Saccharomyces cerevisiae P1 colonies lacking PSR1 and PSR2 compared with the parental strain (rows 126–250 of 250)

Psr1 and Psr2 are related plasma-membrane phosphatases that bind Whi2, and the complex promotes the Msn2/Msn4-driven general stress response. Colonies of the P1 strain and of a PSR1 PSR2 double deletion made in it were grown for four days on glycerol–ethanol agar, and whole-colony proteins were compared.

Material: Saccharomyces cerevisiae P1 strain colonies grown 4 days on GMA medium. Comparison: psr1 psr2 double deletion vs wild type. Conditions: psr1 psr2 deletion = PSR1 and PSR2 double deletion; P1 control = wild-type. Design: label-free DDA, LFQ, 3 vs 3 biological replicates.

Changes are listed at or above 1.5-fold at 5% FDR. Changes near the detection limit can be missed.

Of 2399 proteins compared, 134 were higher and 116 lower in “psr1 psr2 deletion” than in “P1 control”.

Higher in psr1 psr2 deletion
- ENP1 — 1.7x, 3/3 agree
- SER2 — 1.7x, 3/3 agree
- SOL3 — 1.7x, 3/3 agree
- JEN1 — 1.7x, 3/3 agree
- SUI1 — 1.7x, 3/3 agree
- YGL039W — 1.7x, 3/3 agree
- GNA1 — 1.7x, 3/3 agree
- TOA2 — 1.7x, 2/2 agree
- ADI1 — 1.7x, 3/3 agree
- FOX2 — 1.7x, 3/3 agree
- MAK21 — 1.7x, 3/3 agree
- SEC3 — 1.7x, 3/3 agree
- MET22 — 1.6x, 3/3 agree
- VTA1 — 1.6x, 3/3 agree
- GPP2 — 1.6x, 3/3 agree
- UTR4 — 1.6x, 3/3 agree
- NOP10 — 1.6x, 3/3 agree
- RRB1 — 1.6x, 3/3 agree
- TUP1 — 1.6x, 3/3 agree
- TMA19 — 1.6x, 3/3 agree
- MNP1 — 1.6x, 3/3 agree
- YBR053C — 1.6x, 3/3 agree
- NOP13 — 1.6x, 3/3 agree
- SPT7 — 1.6x, 3/3 agree
- BUR6 — 1.6x, 3/3 agree
- YGR126W — 1.6x, 3/3 agree
- RPA34 — 1.6x, 3/3 agree
- OTU2 — 1.6x, 3/3 agree
- PAC10 — 1.6x, 3/3 agree
- COY1 — 1.6x, 3/3 agree
- PXL1 — 1.6x, 3/3 agree
- SRN2 — 1.6x, 3/3 agree
- ASK1 — 1.6x, 3/3 agree
- YLR173W — 1.6x, 3/3 agree
- SKG1 — 1.6x, 3/3 agree
- MXR1 — 1.6x, 3/3 agree
- NAR1 — 1.6x, 3/3 agree
- SBA1 — 1.6x, 3/3 agree
- ILV3 — 1.6x, 3/3 agree
- GRX3 — 1.6x, 3/3 agree
- SSA2 — 1.6x, 3/3 agree
- ARC15 — 1.6x, 3/3 agree
- CAT8 — 1.6x, 3/3 agree
- VPS21 — 1.6x, 3/3 agree
- LPX1 — 1.6x, 3/3 agree
- STH1 — 1.6x, 3/3 agree
- AIM7 — 1.6x, 3/3 agree
- MMF1 — 1.6x, 3/3 agree
- FAP7 — 1.6x, 3/3 agree
- MED11 — 1.6x, 3/3 agree
- YMR262W — 1.6x, 3/3 agree
- MRC1 — 1.5x, 3/3 agree
- NKP1 — 1.5x, 3/3 agree
- NFU1 — 1.5x, 3/3 agree
- RPB10 — 1.5x, 3/3 agree
- GAS1 — 1.5x, 3/3 agree
- SIF2 — 1.5x, 3/3 agree
- SQT1 — 1.5x, 3/3 agree
- LAS17 — 1.5x, 3/3 agree
- ECM14 — 1.5x, 3/3 agree
- YPT7 — 1.5x, 3/3 agree
- PWP1 — 1.5x, 3/3 agree
- PAR32 — 1.5x, 3/3 agree
- YPT1 — 1.5x, 3/3 agree
- TOM5 — 1.5x, 3/3 agree
- LSM3 — 1.5x, 3/3 agree
- TMA16 — 1.5x, 3/3 agree
- MRP8 — 1.5x, 3/3 agree
- SSK1 — 1.5x, 3/3 agree
- RPA12 — 1.5x, 3/3 agree
- RTT102 — 1.5x, 3/3 agree
- ZIM17 — 1.5x, 3/3 agree

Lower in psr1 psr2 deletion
- NTH1 — 1.7x, 3/3 agree
- UIP4 — 1.7x, 3/3 agree
- SDS24 — 1.7x, 3/3 agree
- BDH2 — 1.7x, 3/3 agree
- VHS2 — 1.7x, 3/3 agree
- SLO1 — 1.7x, 3/3 agree
- SNF12 — 1.7x, 3/3 agree
- EMC5 — 1.6x, 3/3 agree
- GLK1 — 1.6x, 3/3 agree
- DSE4 — 1.6x, 3/3 agree
- PET10 — 1.6x, 3/3 agree
- GLG1 — 1.6x, 3/3 agree
- NNR1 — 1.6x, 3/3 agree
- SNC1 — 1.6x, 3/3 agree
- GPM2 — 1.6x, 3/3 agree
- HBT1 — 1.6x, 3/3 agree
- KTR6 — 1.6x, 3/3 agree
- GUT1 — 1.6x, 3/3 agree
- TFS1 — 1.6x, 3/3 agree
- ALD2 — 1.6x, 3/3 agree
- XBP1 — 1.6x, 3/3 agree
- UGP1 — 1.6x, 3/3 agree
- ATP16 — 1.6x, 3/3 agree
- ECM4 — 1.6x, 3/3 agree
- NQM1 — 1.6x, 3/3 agree
- HSP42 — 1.6x, 3/3 agree
- YNR034W-A — 1.6x, 3/3 agree
- AST2 — 1.6x, 3/3 agree
- RPL8A — 1.6x, 3/3 agree
- YMR315W — 1.6x, 3/3 agree
- WHI2 — 1.6x, 3/3 agree
- SUN4 — 1.5x, 3/3 agree
- VPS13 — 1.5x, 3/3 agree
- PYC2 — 1.5x, 3/3 agree
- OM14 — 1.5x, 3/3 agree
- TMA17 — 1.5x, 3/3 agree
- RSC9 — 1.5x, 3/3 agree
- AMS1 — 1.5x, 3/3 agree
- KGD2 — 1.5x, 3/3 agree
- RIA1 — 1.5x, 3/3 agree
- HXT5 — 1.5x, 3/3 agree
- PXP1 — 1.5x, 3/3 agree
- TSL1 — 1.5x, 3/3 agree
- SSA3 — 1.5x, 3/3 agree
- GLG2 — 1.5x, 3/3 agree
- GTT1 — 1.5x, 3/3 agree
- NCE102 — 1.5x, 3/3 agree
- TPK2 — 1.5x, 3/3 agree
- ENO1 — 1.5x, 3/3 agree
- PIC2 — 1.5x, 3/3 agree
- YJU3 — 1.5x, 3/3 agree
- HSP104 — 1.5x, 3/3 agree
- FBP26 — 1.5x, 3/3 agree